SAUSA300_0843 – Core domain-containing protein, Staphylococcus aureus

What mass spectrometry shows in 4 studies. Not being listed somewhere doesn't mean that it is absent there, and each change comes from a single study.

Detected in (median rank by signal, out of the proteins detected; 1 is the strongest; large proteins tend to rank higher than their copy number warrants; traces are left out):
  cultured cells | #710 of 1600 (4 studies, 250 to 900)

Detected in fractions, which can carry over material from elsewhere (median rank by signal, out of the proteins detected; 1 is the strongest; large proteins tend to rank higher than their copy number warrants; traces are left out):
  cultured cells, culture medium | #340 of 1400 (1 study)

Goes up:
  16 h vs 3 h of growth [cells of Staphylococcus aureus USA300 LAC grown in TSB]: 1.9× (n=4)
  growth in milk vs growth on bovine serum [Staphylococcus aureus JE2 (MRSA) cultures grown on agar]: 1.8× (n=5)

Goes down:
  Stk1 (pknB) disruption vs control sdrE disruption [Staphylococcus aureus USA300 JE2 transposon mutants grown overnight in Todd Hewitt broth]: 1.6× (n=4)
  growth on bovine serum vs growth on BHI [Staphylococcus aureus JE2 (MRSA) cultures grown on agar]: 6.4× (n=5)
  growth in milk vs growth on BHI [Staphylococcus aureus JE2 (MRSA) cultures grown on agar]: 3.1× (n=5)